**PC O-40:7**

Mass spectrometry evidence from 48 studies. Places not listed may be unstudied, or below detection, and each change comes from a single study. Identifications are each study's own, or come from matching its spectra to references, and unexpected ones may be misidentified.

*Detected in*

  blood plasma (Homo sapiens)	6 studies
  liver (Mus musculus)	5 studies
  heart (Mus musculus)	4 studies
  blood plasma (Mus musculus)	4 studies
  blood serum (Mus musculus)	3 studies
  blood serum (Homo sapiens)	2 studies
  C2C12 cells (Mus musculus)	2 studies
  brain (Mus musculus)	2 studies
  skeletal muscle (Mus musculus)	2 studies
  lung (Mus musculus)	2 studies
  blood plasma (Rattus norvegicus)	2 studies
  blood plasma (Bos taurus)	1 study
  duodenum (Canis lupus familiaris)	1 study
  ileum (Canis lupus familiaris)	1 study
  skeletal muscle (Danio rerio)	1 study
  HEK293 cells (Homo sapiens)	1 study
  urine (Homo sapiens)	1 study
  bronchoalveolar lavage fluid (Homo sapiens)	1 study
  iPSC-derived cardiomyocytes (Homo sapiens)	1 study
  liver (Homo sapiens)	1 study
  hepatocytes (Homo sapiens)	1 study
  HepG2 cells (Homo sapiens)	1 study
  prostate cell lines (Homo sapiens)	1 study
  MIA PaCa-2 cells (Homo sapiens)	1 study
  blood (Homo sapiens)	1 study
  RCC4 cells (Homo sapiens)	1 study
  HT-1080 cells (Homo sapiens)	1 study
  adrenal gland (Mus musculus)	1 study
  feces (Mus musculus)	1 study
  kidney (Mus musculus)	1 study
  small intestine (Mus musculus)	1 study
  testis (Mus musculus)	1 study
  gastric antrum (Mus musculus)	1 study
  gastric corpus (Mus musculus)	1 study
  epididymal adipose tissue (Mus musculus)	1 study
  cortical neurons (Mus musculus)	1 study
  retina (Mus musculus)	1 study
  blood serum (Mus musculus with Toxoplasma gondii)	1 study
  lung (Mus musculus with Mycobacterium tuberculosis)	1 study
  heart ventricle (Mus musculus)	1 study
  mPDAC1 cells (Mus musculus)	1 study
  pancreatic cancer cells (Mus musculus)	1 study
  blood serum (Rattus norvegicus)	1 study
  hippocampus (Rattus norvegicus)	1 study
  gastrocnemius muscle (Rattus norvegicus)	1 study
  heart (Rattus norvegicus)	1 study
  kidney (Rattus norvegicus)	1 study
  lung (Rattus norvegicus)	1 study
  liver (Rattus norvegicus)	1 study

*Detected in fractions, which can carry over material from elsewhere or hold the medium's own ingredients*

  skeletal muscle, mitochondria (Homo sapiens)	1 study
  gastric antrum, isolated glands (Mus musculus)	1 study
  gastric corpus, isolated glands (Mus musculus)	1 study
  skeletal muscle, mitochondria (Mus musculus)	1 study
  kidney cortex, mitochondria (Rattus norvegicus)	1 study

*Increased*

  blood plasma of 26-week-old female mice; alkylglycerol diet vs standard chow, in dilated cardiomyopathy: 3.3-fold (n=7)
  blood plasma of 26-week-old female mice; alkylglycerol diet vs standard chow, in non-transgenic mice: 4.3-fold (n=11)
  blood plasma of 26-week-old male mice; alkylglycerol diet vs standard chow, in dilated cardiomyopathy: 2.4-fold (n=8)
  serum of adult mice; whole-body Gclc knockout vs wild type, both tamoxifen-treated: 1.7-fold (n=4)
  C2C12 myoblast cells cultured in high-glucose DMEM with 10% fetal calf serum, bulk lipid extracts; DHA vs vehicle control: 5.1-fold (n=3)
  C2C12 myoblast cells cultured in high-glucose DMEM with 10% fetal calf serum, pools of 50 FACS-sorted cells; DHA vs vehicle control: 9.5-fold (n=3)
  ventricles of 26-week-old female mice; alkylglycerol diet vs standard chow, in dilated cardiomyopathy: 2.4-fold (n=7)
  ventricles of 26-week-old female mice; alkylglycerol diet vs standard chow, in non-transgenic mice: 3.7-fold (n=11)
  ventricles of 26-week-old male mice; alkylglycerol diet vs standard chow, in dilated cardiomyopathy: 1.9-fold (n=8)
  ventricles of 26-week-old male mice; alkylglycerol diet vs standard chow, in non-transgenic mice: 3-fold (n=7)
  liver of male C57BL/6J mice; aged (112 weeks) vs young (8 weeks): 1.7-fold (n=5)
  lung of adult female BALB/c mice; 4 weeks after Mycobacterium tuberculosis infection vs uninfected: 1.7-fold (n=6)
  lung of adult female BALB/c mice; 12 weeks after Mycobacterium tuberculosis infection vs uninfected: 2.1-fold (n=5)
  femoral muscle of male C57BL/6J mice; aged (112 weeks) vs young (8 weeks): 1.7-fold (n=5)
  human urine; focal segmental glomerulosclerosis vs healthy: 2.1-fold (n=9)
  white adipose tissue of adult male F344 rats; 8 weeks of endurance training vs sedentary control: 1.6-fold (n=5)

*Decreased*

  plasma of female mice with experimental autoimmune encephalomyelitis; lauric acid-rich diet vs normal chow, both with vehicle: 2.3-fold (n=9)
  blood plasma of rats fed a high-fat diet vs blood plasma of rats fed a low-fat control diet; high-fat diet vs low-fat control diet, after meal: 2.7-fold (n=10)
  hearts of mice; R92W-TnT mutant vs control: 1.5-fold (n=8)
  ventricles of 26-week-old male mice; dilated cardiomyopathy vs non-transgenic, both on standard chow: 1.5-fold (n=7)
  mouse pancreatic ductal adenocarcinoma mPDAC1 cells cultured in RPMI; alpha-eleostearic acid (50 uM, 24 h) vs vehicle, in RPMI: 1.6-fold (n=3)
  KrasG12D; Trp53-null mouse pancreatic ductal adenocarcinoma cells (mPDAC1) cultured in RPMI-1640; lipid-depleted vs lipid-replete serum, in RPMI: 1.5-fold (n=3)
  KrasG12D; Trp53-null mouse pancreatic ductal adenocarcinoma cells (mPDAC1) cultured in TIFM; lipid-depleted vs lipid-replete serum, in TIFM: 2.2-fold (n=3)
  KrasG12D; Trp53-null mouse pancreatic ductal adenocarcinoma cells (mPDAC1) cultured in TIFM supplemented with 1.149 mM arginine; lipid-depleted vs lipid-replete serum, in TIFM + arginine: 1.5-fold (n=3)
  ventricles of approximately 20-week-old female FVB/N mice; dnPI3K transgene (homozygous) vs non-transgenic, females: 1.8-fold (n=11)

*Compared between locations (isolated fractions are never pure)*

  Mus musculus; gastric corpus vs gastric antrum: 2.4-fold lower (n=6)